**Mus musculus Alms1 (Centrosome-associated protein ALMS1)**

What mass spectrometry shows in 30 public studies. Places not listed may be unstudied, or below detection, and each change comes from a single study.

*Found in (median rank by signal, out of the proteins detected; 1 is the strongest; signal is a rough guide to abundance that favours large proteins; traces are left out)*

  cone photoreceptors | rank 300 of 1100 (1 study)
  urine | rank 380 of 580 (1 study)
  bone marrow inflammatory monocytes | rank 1500 of 6700 (1 study)
  cortical GFP-negative cells | rank 2200 of 4700 (1 study)
  spermatocytes | rank 3200 of 7000 (1 study)
  MH22a cells | rank 3000 of 6300 (1 study)
  round spermatids | rank 3200 of 7000 (1 study)
  T cells | rank 2500 of 4000 (1 study)
  IMG microglial cells | rank 3900 of 8100 (1 study)
  spermatogonia | rank 4000 of 7300 (1 study)
  embryonic stem cells | rank 3900 of 6800 (4 studies, 2700 to 5000)
  posterior presomitic mesoderm | rank 4100 of 7400 (1 study)
  NIH-3T3 cells | rank 3800 of 6200 (2 studies, 3300 to 4300)
  anterior presomitic mesoderm | rank 4300 of 7500 (1 study)
  E0771 cells | rank 3900 of 6000 (1 study)
  CD8+ T cells | rank 4500 of 7900 (1 study)
  liver | rank 4500 of 7800 (2 studies, 4500 to 4600)
  somites | rank 4500 of 7500 (1 study)
  MIN6 cells | rank 4800 of 8300 (1 study)
  blood progenitor cells | rank 5500 of 8300 (1 study)

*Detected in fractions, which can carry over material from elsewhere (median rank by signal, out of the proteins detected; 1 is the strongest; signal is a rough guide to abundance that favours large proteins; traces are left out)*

  embryonic fibroblasts, culture medium | rank 220 of 1000 (1 study)

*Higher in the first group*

  wild-type LSD1 rescue vs Lsd1 knockout [mouse CCE embryonic stem cells]: 1.7x (n=4)

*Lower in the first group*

  Lsd1 knockout vs wild type [mouse CCE embryonic stem cells]: 1.7x (n=4)
  wild-type Citrobacter rodentium infection vs uninfected [intestinal epithelial cells isolated from the colon of mice]: 2x (n=2)
  old (24 months) vs young (3 months) [whole lung of C57BL/6 mice]: quantified only in young (n=4)
  4F mini-oocytes (day 21) vs in vivo fully grown oocytes [oocyte-like cells (mini-oocytes) induced in culture from mouse embryonic stem cells vs fully grown oocytes collected from ovaries of mice]: 2.4x (n=3)
  8F mini-oocytes (day 21) vs in vivo fully grown oocytes [oocyte-like cells (mini-oocytes) induced in culture from mouse embryonic stem cells vs fully grown oocytes collected from ovaries of mice]: 3.4x (n=3)

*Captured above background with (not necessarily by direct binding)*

  FLAG-Eif4a2 PTC pull-down vs empty FLAG vector [anti-FLAG pull-downs from Eif4a2-knockout mouse embryonic stem cells]: 500x (n=3)
  KLF5 antibody pull-down vs IgG control [anti-KLF5 and control IgG immunoprecipitations from mouse E14 embryonic stem cells]: quantified only in ESC KLF5 (n=3)
  BirA*-GIT1 proximity labelling vs BirA* alone [streptavidin pull-downs of biotinylated proteins from mouse im-PSC-C2 pancreatic fibroblasts]: 5.9x (n=3)
  BirA*-LPP proximity labelling vs BirA* alone [streptavidin pull-downs of biotinylated proteins from mouse im-PSC-C2 pancreatic fibroblasts]: 3.3x (n=3)
  BirA*-TRIP6 proximity labelling vs BirA* alone [streptavidin pull-downs of biotinylated proteins from mouse im-PSC-C2 pancreatic fibroblasts]: 14x (n=3)

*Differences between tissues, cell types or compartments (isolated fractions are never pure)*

  GFP-positive interneurons vs GFP-negative cells, both sham [Mus musculus]: 2.9x lower (n=6)

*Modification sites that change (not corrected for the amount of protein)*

  S2416 phosphorylation (Q8K4E0): 4OHT induction of cRAF-ErT2 (2 h) vs non-induced, both with DMSO [Erk1-knockout, Erk2-null mouse embryonic stem cells expressing analogue-sensitive Erk2 Q103A and inducible cRAF-ErT2]: 1.6x higher (n=3)
  S2645 phosphorylation (Q8K4E0): JAK2 V617F vs wild-type JAK2, both untreated [mouse Ba/F3 pro-B cells expressing JAK2]: quantified only in WT untreated (n=4)